## Heat stress (40 °C, 24 h) versus unstressed leaves in empty-vector control alfalfa (Medicago sativa)

Empty-vector transgenic alfalfa plants, the controls for a microRNA156 overexpression line, were either held in a greenhouse at 22 °C or exposed to 40 °C for 24 hours in a growth cabinet under the same photoperiod and light intensity. Leaf proteins were compared between the two conditions, with identification against Medicago truncatula sequences.

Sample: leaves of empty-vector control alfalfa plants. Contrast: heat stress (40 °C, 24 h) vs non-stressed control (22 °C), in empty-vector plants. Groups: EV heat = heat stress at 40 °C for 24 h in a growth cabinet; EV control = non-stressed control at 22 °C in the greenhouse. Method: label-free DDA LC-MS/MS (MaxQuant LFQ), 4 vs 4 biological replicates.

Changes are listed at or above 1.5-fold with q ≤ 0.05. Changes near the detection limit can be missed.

Of 1426 proteins compared, 26 were higher and 22 lower in “EV heat” than in “EV control”.

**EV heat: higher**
gene,accession,protein,fold,consistent_replicates
11444057,A0A072UP91,Calcyclin-binding protein,25×,4/4
11429184,G7L491,Casein lytic proteinase B3,17×,4/4
11428803,G7J9V8,"Chaperone ClpB, putative",17×,4/4
11436300,G7KG90,"Putative Heat shock chaperonin-binding, tetratricopeptide-like helical domain-containing protein",11×,3/3
11423961,G7LF61,peptidylprolyl isomerase,8.7×,4/4
25479542,A0A072TVH5,Heat shock protein 81-2,6.7×,4/4
11411058,G7JM88,"Lethal leaf-spot protein, putative",5.7×,4/4
11442149,G7KGT1,"Ribulose bisphosphate carboxylase/oxygenase activase, chloroplastic",5.7×,4/4
11419641,G7KEN6,Heat shock protein 81-2,4.5×,4/4
MTR_1g013680,G7I7M0,GTP-binding elongation factor Tu family protein,4.5×,4/4
11422713,G7J5M8,Alcohol dehydrogenase 1,3.8×,4/4
11427291,G7KW94,Activator of 90 kDa heat shock ATPase-like protein,3.7×,4/4
11419264,B7FKA1,Armadillo/beta-catenin-like repeat protein,2.9×,4/4
11434343,A2Q199,"Heat shock 70 kDa protein, mitochondrial",2.9×,4/4
25482039,A0A072VEG8,"Putative chaperonin Cpn60/TCP-1 family, groEL-like apical domain, groEL-like equatorial",2.6×,4/4
25492495,A0A072UL44,Heat shock cognate 70 kDa protein,2.5×,4/4
11414402,G7IRG5,DnaJ-class molecular chaperone,2.4×,4/4
11423533,G7K4R2,Heat shock protein 81-2,2.2×,4/4
25492419,I3SKN7,RuBisCO large subunit-binding protein,2.1×,4/4

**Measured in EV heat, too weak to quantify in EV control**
symbol,protein_id,name,replicates_detected
11443124,G7JFK1,Heat shock 70 kDa protein,4/4
11435072,Q2HTU2,17.6 kDa class I heat shock protein,4/4
25493878,A0A072UQA8,ATP-dependent chaperone ClpB,4/4
25479450,A0A072TL89,Small heat shock protein,4/4
11429341,G7JGX6,Sterol regulatory element-binding protein site 2 protease,4/4
11436445,G7KG40,Peroxisomal small heat shock protein,4/4
11407925,G7JK60,Superoxide dismutase copper chaperone,4/4

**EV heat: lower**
gene,protein_id,protein_name,fold,consistent_replicates
11431124,G7LGQ4,Putative Acid phosphatase,55×,3/3
11418216,G7J6G6,Photosystem II reaction center PsbP family protein,31×,2/2
11430294,G7KDR6,Putative nucleotide-binding alpha-beta plait domain-containing protein,24×,2/2
25492621,A0A072UMH4,Lipoxygenase,10×,3/3
25495878,A0A072U942,Xyloglucan endotransglucosylase/hydrolase,8.5×,3/3
25496371,A0A072U8R0,Alcohol acyltransferase,6.3×,3/3
25499738,A0A072U5I5,Eukaryotic aspartyl protease family protein,4.9×,3/3
25494464,A0A072UDY2,Presequence protease,3.6×,4/4
11424137,G7IU06,Peroxidase,3.5×,3/3
25498855,A0A072U0S5,Alpha-galactosidase,3.3×,4/4
MTR_7g029030,A0A072TWY1,Peroxidase,3×,3/3
25490374,A0A072UTV7,Carboxypeptidase,3×,3/3
11414228,G7I2B7,Papain family cysteine protease,3×,4/4
11433706,G7K4T4,Fructose-bisphosphate aldolase,2.8×,3/3
APY1;5,Q84UD9,Apyrase-like protein,2.8×,4/4
MTR_8g098525,A0A072TU77,Puromycin-sensitive aminopeptidase,2.6×,4/4
11446052,G7I6D7,Plant/F18G18-200 protein,2.6×,3/3

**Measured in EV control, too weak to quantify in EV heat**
gene_name,protein_id,protein_name,replicates_detected
11429778,A0A072U496,Xaa-pro aminopeptidase P,4/4
25489579,A0A072UZV5,Enhanced disease susceptibility protein,4/4
25496879,A0A072UMH6,Aspartic protease in GUARD CELL-like protein,4/4
25485142,A0A072W0G9,Uncharacterized protein,4/4
25486175,A0A072VFH5,adenylyl-sulfate reductase (glutathione),4/4

The increases are dominated by molecular chaperones: ClpB/HSP100 family proteins, several HSP90 (HSP81-2) copies, HSP70s, DnaJ, the HSP90 co-chaperone Aha1, and small heat shock proteins detected only after heat. Among the decreases are an acid phosphatase, a lipoxygenase, xyloglucan endotransglucosylase/hydrolase and several proteases. Stressed plants were in a growth cabinet while controls stayed in the greenhouse.